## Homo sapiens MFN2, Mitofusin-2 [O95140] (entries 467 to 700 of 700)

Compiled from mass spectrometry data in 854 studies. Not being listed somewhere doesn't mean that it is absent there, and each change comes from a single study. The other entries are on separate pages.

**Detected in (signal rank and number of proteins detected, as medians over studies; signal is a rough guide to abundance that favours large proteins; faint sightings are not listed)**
* SW620 cells  rank 3600 of 7300 (2 studies, 2800 to 4300)
* U1 cells (Homo sapiens with Human immunodeficiency virus 1)  rank 3400 of 6400 (1 study)
* chronic lymphocytic leukemia cells  rank 2700 of 4000 (2 studies, 2400 to 3000)
* NB4 cells  rank 3200 of 6000 (1 study)
* bronchial epithelial cells (Homo sapiens with Severe acute respiratory syndrome-related coronavirus)  rank 3100 of 5400 (1 study)
* PSN1 cells  rank 4000 of 8900 (1 study)
* kidney tubules  rank 3000 of 5000 (1 study)
* DLD-1 cells  rank 4000 of 8900 (3 studies, 3000 to 4600)
* naive pluripotent stem cells  rank 2800 of 4300 (1 study)
* mature monocyte-derived dendritic cells (Homo sapiens with human herpesvirus 2)  rank 2600 of 3800 (1 study)
* intermediate monocytes  rank 2700 of 4100 (1 study)
* OVCAR-8 cells  rank 3400 of 6300 (2 studies, 2500 to 4200)
* blood neutrophils  rank 2700 of 4100 (2 studies, 2000 to 3400)
* OCI-AML2 cells  rank 3300 of 6100 (1 study)
* prostate cancer organoids  rank 3600 of 7100 (1 study)
* OPM-2 cells  rank 3800 of 8100 (1 study)
* DKFZ-BT40 cells  rank 3200 of 5600 (1 study)
* HAP1 cells  rank 3600 of 7100 (9 studies, middle half 2800 to 3800)
* stem cell-derived islets  rank 2900 of 4700 (1 study)
* exocrine pancreas parenchyma  rank 3300 of 5900 (1 study)
* skull bone marrow  rank 2800 of 4300 (1 study)
* MCF7 and T47D cells  rank 3700 of 7400 (1 study)
* HLE-B3 cells  rank 2900 of 4600 (1 study)
* occipital artery  rank 2800 of 4200 (1 study)
* HCCLM3 cells  rank 3300 of 5800 (1 study)
* Panc-1 cells  rank 3500 of 6600 (5 studies, 2300 to 4100)
* patient-derived glioblastoma cells  rank 2800 of 4100 (1 study)
* OVSAHO cells  rank 3000 of 5000 (1 study)
* SIG-M5 cells  rank 3300 of 5800 (1 study)
* patient-derived tumoroids  rank 3500 of 6600 (1 study)
* CD34+ bone marrow cells  rank 2800 of 4100 (1 study)
* SD-1 cells  rank 3300 of 5700 (1 study)
* Ishikawa cells  rank 3600 of 6800 (1 study)
* ovarian carcinoma  rank 2900 of 4400 (1 study)
* endothelial colony forming cells  rank 4000 of 8300 (1 study)
* gingival fibroblasts (Homo sapiens with Human alphaherpesvirus 1)  rank 3200 of 5200 (1 study)
* naive T cells  rank 3200 of 5400 (1 study)
* bronchial epithelial cells (Homo sapiens with Severe acute respiratory syndrome coronavirus 2)  rank 3200 of 5400 (1 study)
* IMR-90 cells  rank 3800 of 7500 (1 study)
* colon  rank 2900 of 4400 (3 studies, 2300 to 3100)
* A1847 cells  rank 2900 of 4400 (1 study)
* tumor  rank 3500 of 6200 (1 study)
* SK-MEL-147 cells  rank 4000 of 8000 (1 study)
* U251 cells  rank 3300 of 5400 (3 studies, 1900 to 3700)
* SKM-1 cells  rank 3400 of 6000 (1 study)
* Ramos cells  rank 3600 of 6700 (2 studies, 3400 to 3900)
* articular chondrocytes  rank 3800 of 7200 (1 study)
* SK-N-BE(2)-C cells  rank 3100 of 4700 (1 study)
* MV4-11 cells  rank 3700 of 6700 (5 studies, 2700 to 4200)
* bone marrow mesenchymal stromal cells  rank 3100 of 4800 (2 studies, 2400 to 3800)
* HEK293 Flp-In cells  rank 4100 of 8400 (1 study)
* JeKo-1 cells  rank 3300 of 5500 (1 study)
* RKO cells  rank 3800 of 7100 (4 studies, 2400 to 5000)
* hCMEC/D3 cells  rank 3400 of 5500 (2 studies, 2100 to 4600)
* MOLT-4 cells  rank 3400 of 5600 (2 studies, 2600 to 4100)
* IGROV1 cells  rank 3300 of 5200 (1 study)
* iPSC-derived cardiomyocyte differentiation culture  rank 3000 of 4400 (1 study)
* microglia  rank 3900 of 7200 (1 study)
* brain microvascular endothelial cells  rank 3300 of 5300 (3 studies, 2800 to 4200)
* SK-MEL-2 cells  rank 3700 of 6600 (1 study)
* HCT-15 cells  rank 3400 of 5400 (1 study)
* NT2-D1 cells  rank 3300 of 5000 (1 study)
* CaOV3 cells  rank 3300 of 5000 (1 study)
* A2780 cells  rank 4000 of 7300 (3 studies, 3400 to 4300)
* SW1990 cells  rank 3900 of 7000 (1 study)
* OE33 cells  rank 3500 of 5500 (1 study)
* 2-cell embryo  rank 3700 of 6100 (1 study)
* HPAC cells  rank 3700 of 6100 (1 study)
* Jurkat cells  rank 4100 of 7600 (6 studies, 3000 to 4600)
* synovial fibroblasts  rank 3700 of 6000 (1 study)
* KM12C cells  rank 4000 of 6800 (1 study)
* HFFF-TERT fibroblasts (Homo sapiens with human cytomegalovirus)  rank 4100 of 7300 (1 study)
* LPS141 cells  rank 3900 of 6600 (1 study)
* SEM cells  rank 4400 of 8100 (1 study)
* COR-L24 cells  rank 4500 of 8500 (1 study)
* pluripotent stem cells  rank 3700 of 5600 (1 study)
* colon cancer cells  rank 3800 of 6100 (1 study)
* colon organoids  rank 4300 of 7500 (1 study)
* brain organoids (Homo sapiens with Oropouche virus)  rank 3600 of 5200 (1 study)
* testis  rank 3800 of 5700 (1 study)
* PNT1A cells  rank 3600 of 5300 (1 study)
* iPSC-derived midbrain progenitor cells  rank 4100 of 6700 (1 study)
* skin organoid epidermis  rank 4300 of 7100 (1 study)
* EBC-1 cells  rank 4300 of 7100 (1 study)
* liver sinusoidal endothelial cells  rank 4300 of 6800 (1 study)
* EGI-1 cells  rank 4000 of 5800 (1 study)
* NCI-H292 cells  rank 4100 of 6000 (1 study)
* KM12SM cells  rank 4500 of 6700 (1 study)
* HMy2.C1R cells  rank 5100 of 7700 (1 study)

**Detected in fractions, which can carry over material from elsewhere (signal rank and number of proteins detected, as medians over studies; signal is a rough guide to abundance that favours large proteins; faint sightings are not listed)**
* cerebral cortex, sarkosyl-insoluble fraction  rank 190 of 1800 (1 study)
* retinal pigment epithelium, mitochondria-enriched fraction  rank 310 of 4100 (1 study)
* U2OS cells, mitochondria  rank 230 of 2100 (1 study)
* SH-SY5Y cells, mitochondria  rank 350 of 3000 (1 study)
* cerebral cortex, insoluble fraction  rank 240 of 1200 (1 study)
* HCT116 cells, mitochondria  rank 370 of 2700 (1 study)
* K562 cells, mitochondria  rank 430 of 3100 (1 study)
* cerebral cortex, synaptoneurosomes  rank 600 of 5400 (1 study)
* angular gyrus, sarkosyl-insoluble fraction  rank 720 of 7500 (1 study)
* SHEP21N cells, membranes  rank 480 of 3200 (1 study)
* lung adenocarcinoma cell lines, membranes  rank 530 of 2200 (1 study)
* Huh7 cells, cytoplasm  rank 870 of 5700 (1 study)
* fibroblasts, organelles  rank 1000 of 6700 (1 study)
* MOLM-13 cells, mitochondria  rank 580 of 2100 (1 study)
* glioblastoma cells, mitochondria-associated membranes  rank 1100 of 7500 (1 study)
* Caco-2 cells, membranes  rank 660 of 2600 (1 study)
* HEK293T cells, mitochondria  rank 730 of 2700 (1 study)
* fibroblasts, organelles (Homo sapiens with Murine respirovirus)  rank 1200 of 6700 (1 study)
* angular gyrus, Sarkosyl-soluble fraction  rank 970 of 4000 (1 study)
* HEK293 cells, polysome fractions 9-10  rank 850 of 2900 (1 study)
* U2OS cells, mitochondrial membranes  rank 970 of 3600 (1 study)
* HEK293 cells, mitochondria  rank 1000 of 3400 (3 studies, 660 to 1300)
* U2OS cells, mitochondria-enriched membranes  rank 1100 of 3900 (1 study)
* Jurkat cells, extracellular vesicles  rank 1200 of 4600 (1 study)
* HEK293T cells, microsomes  rank 1400 of 5600 (1 study)
* neuroblastoma xenograft, plasma membrane  rank 1300 of 4500 (1 study)
* spinal cord, synaptoneurosomes  rank 1500 of 5500 (1 study)
* fibroblasts, nucleus  rank 1700 of 6600 (1 study)
* fibroblasts, nucleus (Homo sapiens with Murine respirovirus)  rank 1800 of 6600 (1 study)

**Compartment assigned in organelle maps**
* mitochondrion  U2OS cells, NCI-H1568 cells, NCI-H1975 cells, NCI-H2009 cells, NCI-H727 cells, Flp-In 293 cells, MRC-5 cells, fibroblasts, liver, HEK293 cells, THP-1 cells, iNeurons, iPSC-CMs, A549 cells

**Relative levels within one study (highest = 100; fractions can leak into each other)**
* hepatocytes 100, hepatic stellate cells 35, Kupffer cells 28, liver sinusoidal endothelial cells 8
* BEL-1 cells cell surface 100, RS4;11 cells cell surface 67, KOPN-8 cells cell surface 45, EBV B lymphoblastoid cells cell surface 40, down to REH cells cell surface 21
* ME-1 cells 100, UT-7 cells 100, OCI-AML3 cells 92, RS4;11 cells 84, down to MV4-11 cells 34
* SK-MEL-3 cells 100, G-361 cells 84, SK-MEL-1 cells 80, RPMI-7951 cells 59, down to SH-4 cells 36
* KYSE-270 cells 100, SU.86.86 cells 96, TT cells 95, COR-L24 cells 19
* Caco-2 cells membranes 100, PNT2 cells membranes 51, SK-BR-3 cells membranes 24
* fractions of trophectoderm stem cells: nanovesicles 100, whole 40
* CAL-33 cells 100, HEK293T cells 78, SK-N-AS cells 69, Jurkat cells 32
* adipocytes 100, white adipose tissue 81, stromal vascular fraction 44
* SNU-182 cells 100, HuH-6 cells 93, HepG2 cells 90, SNU-387 cells 73, down to Hep3B cells 44
* K562 cells 100, NCI-H2030 cells 88, BLM cells 85, SK-MEL-2 cells 81, down to Jurkat cells 34
* MIA PaCa-2 cells 100, AsPC-1 cells 46, PANC-1 cells 44, HPAC cells 18, down to Panc 10.05 cells 4
* SNU-182 cells 100, Huh-6 cells 94, HepG2 cells 90, SNU-387 cells 73, down to Hep3B cells 44
* KURAMOCHI cells 100, JHOC-5 cells 93, NIH:OVCAR-3 cells 91, SK-OV-3 cells 89, down to A2780 cells 41
* K562 cells 100, MOLM-16 cells 83, NOMO-1 cells 39

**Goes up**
* ITM2B knockdown vs control — migrasomes purified from human 786-O renal carcinoma cells — 1.5-fold (n=3)
* dBET6-resistant vs parental — human A1847 ovarian cancer cells — 1.5-fold (n=4)
* osteogenic induction for 14 days vs growth medium (day 0), mock control cells — human ASC/TERT1 adipose-derived mesenchymal stem cells carrying an empty vector — 1.6-fold (n=3)
* adipogenic differentiation (14 days) vs undifferentiated — human bone marrow-derived mesenchymal stromal cells expanded in culture — 2.2-fold (n=5)
* RS-35d (20 µM, 24 h) vs DMSO vehicle — human BxPC-3 pancreatic ductal adenocarcinoma cells — 1.9-fold (n=3)
* cortical organoids (IDMA medium) vs undifferentiated iPSCs — 10-week cortical organoids differentiated from human induced pluripotent stem cells vs human induced pluripotent stem cells (UCLiOO017-A-1 line) — 1.6-fold (n=3)
* 90 days of differentiation vs undifferentiated stem cells — human neocortex-derived neuroepithelial stem cell cultures — 3.7-fold (n=3)
* rosiglitazone vs solvent control — adipocytes differentiated in culture from stromal vascular fraction cells of human subcutaneous adipose tissue — 2.2-fold (n=7)
* neoplastic parenchyma vs histologically healthy acinar parenchyma — microdissected parenchymal regions of pancreas from pancreatic ductal adenocarcinoma patients — 5.7-fold (n=9)
* MFN2-FLAG re-expression vs MFN2 knockout — human HEK293 cells — quantified only in MFN2 KO + MFN2 (n=5)
* NDUFS2 knockout vs wild type — human HEK293T cells — 1.5-fold (n=3)
* Ngn2-induced neurons (18 days) vs hiPSCs — human hiPSC-derived Ngn2-induced neurons vs human hiPSCs — 1.7-fold (n=2)
* day 12 vs day 0 of neuronal differentiation — H9 human embryonic stem cells differentiating into induced neurons by NGN2 induction — 1.5-fold (n=2)
* ATG12 knockout vs wild type — day-12 induced neurons derived from human H9 embryonic stem cells — 1.5-fold (n=3)
* day 14 of neuronal induction vs undifferentiated iPSCs — human iPSC-derived cells carrying doxycycline-inducible NGN2, cultured feeder-free — 1.7-fold (n=3)
* day 60 vs day 5 of maturation, wild type — human iPSC-derived cardiomyocytes — 5.9-fold (n=3)
* day 60 vs day 5 of maturation, cTnC D65A mutant — human iPSC-derived cardiomyocytes — 3.3-fold (n=3)
* day 7 of neuronal differentiation vs undifferentiated iPSCs — human KOLF2.1J iPSCs differentiated into neurons in culture — 1.6-fold (n=5)
* day 14 of neuronal differentiation vs undifferentiated iPSCs — human KOLF2.1J iPSCs differentiated into neurons in culture — 1.6-fold (n=5)
* day 21 of neuronal differentiation vs undifferentiated iPSCs — human KOLF2.1J iPSCs differentiated into neurons in culture — 1.9-fold (n=5)
* day 28 of neuronal differentiation vs undifferentiated iPSCs — human KOLF2.1J iPSCs differentiated into neurons in culture — 1.6-fold (n=5)
* day 5 vs day 3 of doxycycline-induced NGN3 differentiation — human NGN3-inducible iPSC-derived neurons (NGN3m line) differentiated in culture — 2.1-fold (n=3)
* day 11 of differentiation vs day 0 iPSCs — human Ff-I01 iPSCs differentiated into hepatocyte-like cells in 2D culture — 1.4-fold (n=3)
* day 13 of differentiation vs day 0 iPSCs — human Ff-I01 iPSCs differentiated into hepatocyte-like cells in 2D culture — 1.8-fold (n=3)
* day 17 of differentiation vs day 0 iPSCs — human Ff-I01 iPSCs differentiated into hepatocyte-like cells in 2D culture — 2-fold (n=2)
* day 21 of differentiation vs day 0 iPSCs — human Ff-I01 iPSCs differentiated into hepatocyte-like cells in 2D culture — 1.5-fold (n=3)
* basal-out suspension culture vs Matrigel culture, both in differentiation medium for 6 days — human jejunal enteroids derived from adult stem cells — 3.5-fold (n=4)
* apical-out suspension culture vs Matrigel culture, both in differentiation medium for 6 days — human jejunal enteroids derived from adult stem cells — 5.7-fold (n=4)
* differentiation day 3 (72 h) vs proliferating myoblasts (day -1) — immortalized human KM155C25 skeletal muscle satellite cells — 1.3-fold (n=3)
* differentiation day 4 (96 h) vs proliferating myoblasts (day -1) — immortalized human KM155C25 skeletal muscle satellite cells — 1.4-fold (n=3)
* day 10 vs day 1 of differentiation, with IGF1 — primary human myotubes differentiated in culture from skeletal muscle myoblasts in serum-free medium — 2.1-fold (n=4)
* compound T (48 h) vs DMSO — human PC3 cells — 1.6-fold (n=3)
* day 18 vs day 0 of neuronal induction, 2D culture — human ReNcell neural stem cells differentiated into neurons — 1.4-fold (n=2)
* day 8 vs day 0 of neuronal induction, 3D culture — human ReNcell neural stem cells differentiated into neurons — 1.4-fold (n=2)
* day 18 vs day 0 of neuronal induction, 3D culture — human ReNcell neural stem cells differentiated into neurons — 1.5-fold (n=2)
* differentiated vs undifferentiated, wild type — human SH-SY5Y neuroblastoma cells — 1.8-fold (n=3)
* retinoic acid in 10% FBS for 6 days vs undifferentiated — human SH-SY5Y neuroblastoma cells — 2.1-fold (n=3)
* retinoic acid in 3% FBS for 6 days vs undifferentiated — human SH-SY5Y neuroblastoma cells — 1.6-fold (n=3)
* MZ1-resistant vs parental — human SUM159 breast cancer cells — 1.6-fold (n=4)
* acidic pH 6.4 vs pH 7.4, both in hypoxia — human SW1222 colorectal cancer cells — 1.7-fold (n=3)
* Pladienolide B (1.5 nM, 48 h) vs untreated — human SW620 colorectal adenocarcinoma cells — 1.4-fold (n=3)
* chronic vs acute stimulation at day 6 — in vitro stimulated primary human T cells — 2.8-fold (n=3)
* PMA-differentiated M0 macrophages vs undifferentiated THP-1 monocytes — PMA-differentiated human THP-1 macrophages vs human THP-1 cells — 2.3-fold (n=3)
* reconditioning with whole blood vs decellularized — tissue-engineered human veins — 1.4-fold (n=15)

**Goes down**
* PR8 virus with NS1 F103/M106 infection vs mock — human A549 cells — 1.8-fold (n=6)
* EBV infection (4 days) vs uninfected — primary B cells isolated from human peripheral blood and cultured — 1.7-fold (n=3)
* EBV infection (7 days) vs uninfected — primary B cells isolated from human peripheral blood and cultured — 1.8-fold (n=3)
* EBV infection (14 days) vs uninfected — primary B cells isolated from human peripheral blood and cultured — 1.7-fold (n=3)
* EBV infection (28 days) vs uninfected — primary B cells isolated from human peripheral blood and cultured — 1.4-fold (n=3)
* 24 h after induction vs uninduced, both DMSO vehicle — chromatin fraction of human BLaER1 cells — 2.1-fold (n=3)
* cerebral amyloid angiopathy vs non-demented controls (Braak 0-3) — frontal cortex tissue homogenates from human donors — 1.7-fold (n=5)
* ATP5MG-tFT vs ILE-Deg-tFT expression — human HEK293 Flp-In T-REx cells — 1.6-fold (n=4)
* MFN2 knockout vs wild type — human HEK293 cells — quantified only in wild type (n=5)
* MVA infection with cytosine arabinoside (18 h) vs mock-infected — human HFFF-TERT telomerase-immortalised foreskin fibroblasts — 1.4-fold (n=2)
* Crohn's disease vs healthy control — intestinal biopsies (ileum or colon) from newly diagnosed, treatment-naive patients and healthy controls — 1.6-fold (n=67)
* day 3 vs day 0 of doxycycline-induced NGN3 differentiation — human NGN3-inducible iPSC-derived neurons (NGN3m line) differentiated in culture — 1.6-fold (n=3)
* day 4 of differentiation vs day 0 iPSCs — human Ff-I01 iPSCs differentiated into hepatocyte-like cells in 2D culture — 1.4-fold (n=2)
* chronic BRAF-inhibitor resistant vs parental, both DMSO-treated — human K029A melanoma cells — 1.4-fold (n=3)
* MYLIP knockdown vs non-targeting control — lysosomes isolated by Lyso-IP from human K562 CRISPRi cells (total lysosomal extract) — 1.3-fold (n=3)
* M1 macrophages vs monocytes — monocyte-derived myeloid cells from healthy human blood donors vs monocytes from healthy human blood donors — 2.1-fold (n=3)
* M2 macrophages vs monocytes — monocyte-derived myeloid cells from healthy human blood donors vs monocytes from healthy human blood donors — 2.9-fold (n=3)
* E14 (1 µM, 18 h) vs DMSO — human MM.1S multiple myeloma cells — 2-fold (n=4)
* BCL2 inhibitor (72 h) vs DMSO — human high-grade serous ovarian cancer cells — 4.5-fold (n=3)
* vvDD-IL2 vaccinia virus infection vs mock — human PANC-1 pancreatic carcinoma cells — 1.4-fold (n=4)
* STAU1 knockdown vs control — human RD embryonal rhabdomyosarcoma cells — 1.5-fold (n=3)
* SW620 vs SW480 cells — human SW620 colorectal adenocarcinoma cells vs human SW480 colorectal adenocarcinoma cells — 1.6-fold (n=3)
* 20 nm ammonium gold nanoparticles (15 µg/mL, 24 h) vs untreated — undifferentiated human THP-1 monocytic cells — 2.5-fold (n=3)
* H2O2 (60 min) vs untreated — chromatin fraction of human U2OS cells — 2-fold (n=4)

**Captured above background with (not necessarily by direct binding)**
* FLAG-SPSB1 pull-down vs empty vector pull-down — anti-FLAG pull-downs from human 293FT cells — quantified only in SPSB1 bait (n=4)
* RHBDL4 Dap trap vs catalytically dead Ala RHBDL4 — RHBDL4 substrate-trap pull-downs from human cells — 2.1-fold (n=3)
* wild-type envelope pull-down vs control pull-down — anti-FLAG pull-downs from human HaCaT keratinocytes expressing FLAG-tagged dengue virus envelope protein — 3.2-fold (n=3)
* anti-Protrudin immunoprecipitation vs no-antibody control — immunoprecipitates from DSP-crosslinked human HCT116 cells — 3.5-fold (n=3)
* GFP-METTL9 pull-down vs GFP alone — GFP-Trap pull-downs from human HEK-293 T-REx Flp-In cells — 7.1-fold (n=3)
* APEX2-ULK1 vs APEX2 alone, both with non-targeting siRNA — APEX2 proximity-labelling streptavidin pull-downs from human HEK293 Flp-In T-REx cells — 3.4-fold (n=3)
* FLAG-TOM20 pull-down vs control pull-down — anti-FLAG pull-downs of mitochondria from human HEK293 Flp-In T-REx cells — 8.2-fold (n=4)
* TOMM22-FLAG pull-down vs empty vector pull-down — anti-FLAG pull-downs from mitochondria of human HEK293T cells — 7.8-fold (n=4)
* TOMM22-FLAG pull-down vs empty vector pull-down, both after tBu-PhoX crosslinking — anti-FLAG pull-downs from mitochondria of human HEK293T cells — 23-fold (n=5)
* NEK5-BioID pull-down vs empty-vector BioID — streptavidin pull-downs of biotinylated proteins from human MCF-10A breast epithelial cells stably expressing BioID fusions — quantified only in NEK5-BioID (n=3)
* Flag-UBL3 pull-down vs Flag empty vector — anti-FLAG pull-downs from human MDA-MB-231 cells — quantified only in Flag-UBL3 (n=3)
* MFN2 pull-down vs IgG control pull-down, in wild-type cells — anti-MFN2 immunoprecipitations from human MShef11 embryonic stem cells vs anti-IgG control immunoprecipitations from human MShef11 embryonic stem cells — 260-fold (n=3)
* APEX2-ULK1 wild type vs APEX2 alone, both tethered to mitochondria — APEX2 proximity-labelling streptavidin pull-downs from human U2OS Flp-In T-REx cells expressing mitochondria-anchored FRB-FIS1 — 3.4-fold (n=3)
* APEX2-ULK1-K46I vs APEX2 alone, both tethered to mitochondria — APEX2 proximity-labelling streptavidin pull-downs from human U2OS Flp-In T-REx cells expressing mitochondria-anchored FRB-FIS1 — 5.9-fold (n=3)

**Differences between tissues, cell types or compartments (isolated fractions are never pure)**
* primary adipocytes vs stromal vascular fraction — Homo sapiens — 2.2-fold higher (n=7)
* membrane/organelle fraction vs cytosol, resting cells — Homo sapiens CD4+ T cells — 4.6-fold higher (n=3)
* isolated cerebral vessels vs bulk cortical tissue — cortical brain tissue of healthy adult humans — 2.9-fold higher (n=4)
* fibroblastic foci vs IPF alveoli — laser-capture microdissected formalin-fixed lung tissue from humans — 16-fold higher (n=12)
* foreskin fibroblasts vs HS980 embryonic stem cells — Homo sapiens — 1.4-fold higher (n=3)
* HepG2 cells vs PH5CH hepatocytes — Homo sapiens — 1.9-fold higher (n=3)
* HT-29 cells vs iPSCs — Homo sapiens — 1.6-fold lower (n=3)
* KURAMOCHI vs OVSAHO cells — Homo sapiens — 2-fold higher (n=6)
* KURAMOCHI vs CAOV3 cells — Homo sapiens — 2.2-fold higher (n=6)
* liver sinusoidal endothelial cells vs hepatocytes — Homo sapiens — 12-fold lower (n=3)
* hSYN1::dTomato+ neurons vs SOX2::EGFP+ progenitors at day 40 — Homo sapiens — 1.5-fold higher (n=3)
* islets vs exocrine tissue, non-pregnant — Homo sapiens — 1.8-fold higher (n=6)
* RKO cells vs iPSCs — Homo sapiens — 1.4-fold lower (n=3)
* SCC-25 cells vs HSC-6 cells — Homo sapiens — 1.6-fold higher (n=3)
* whole adipose tissue vs stromal vascular fraction — Homo sapiens — 1.8-fold higher (n=7)
* white matter vs cortex in control brain — laser-microdissected formalin-fixed post-mortem human brain tissue — 11-fold lower (n=3)

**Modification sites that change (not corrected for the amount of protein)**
* K154 ubiquitylation (GlyGly on lysine) (O95140): atrial fibrillation vs sinus rhythm — left atrial appendage tissue of patients undergoing cardiac valve surgery — 1.7-fold higher (n=3)
* K416 ubiquitylation (GlyGly on lysine) (O95140): atrial fibrillation vs sinus rhythm — left atrial appendage tissue of patients undergoing cardiac valve surgery — 3.4-fold higher (n=3)